RpS11 Small ribosomal subunit protein uS17, Drosophila melanogaster

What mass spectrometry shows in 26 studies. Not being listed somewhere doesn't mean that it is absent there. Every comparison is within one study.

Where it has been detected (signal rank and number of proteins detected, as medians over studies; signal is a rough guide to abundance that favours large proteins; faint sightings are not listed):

testis	rank 88 of 5700 (1 study)
male accessory gland	rank 80 of 1500 (1 study)
larva	rank 190 of 5100 (2 studies, 99 to 290)
embryo	rank 130 of 1600 (1 study)
S2 cells (Drosophila melanogaster with Cricket paralysis virus)	rank 160 of 750 (2 studies, 100 to 220)
S2 cells	rank 220 of 1400 (1 study)
prepupa	rank 500 of 6900 (1 study)
trachea	rank 180 of 700 (1 study)
head	rank 560 of 4600 (4 studies, 220 to 990)
female reproductive tract	rank 390 of 1700 (1 study)
whole body	rank 580 of 3100 (3 studies, 440 to 880)
flight muscle	rank 620 of 2200 (1 study)
S2R+ cells	rank 910 of 4200 (1 study)
preblastoderm embryo extract	rank 700 of 2500 (1 study)
midgut	rank 620 of 1400 (3 studies, 180 to 630)

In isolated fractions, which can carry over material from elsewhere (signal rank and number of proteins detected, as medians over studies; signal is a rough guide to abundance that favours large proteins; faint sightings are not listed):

embryo, nucleus	rank 64 of 3600 (1 study)
L2-4 cells, soluble nuclear extract	rank 66 of 3800 (1 study)
L2-4 cells, final pellet	rank 83 of 3300 (1 study)
L2-4 cells, membranes	rank 92 of 3900 (1 study)
L2-4 cells, cytoplasm	rank 86 of 3300 (1 study)
embryo, nuclear matrix	rank 58 of 1300 (1 study)
S2 cells, lipid droplets	rank 110 of 4100 (1 study)
L2-4 cells, chromatin	rank 110 of 3400 (1 study)
ovarian somatic cells, chromatin	rank 82 of 690 (1 study)
Kc167 cells, nucleus	rank 240 of 3600 (1 study)
brain, mitochondria	rank 280 of 2000 (1 study)

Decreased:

POLγ exonuclease-deficient mtDNA mutator vs tamas wild-type control — fat body of third instar Drosophila melanogaster larvae — 1.7x (n=4)